TG 20:0_18:1_22:6

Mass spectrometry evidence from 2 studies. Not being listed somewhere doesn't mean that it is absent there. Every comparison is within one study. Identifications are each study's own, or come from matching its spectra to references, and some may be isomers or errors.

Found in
bone (Homo sapiens) — 1 study
liver (Mus musculus) — 1 study

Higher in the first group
liver of chow-fed mice | hepatocyte-specific Fitm2 knockout vs floxed control | 1.8-fold (n=5)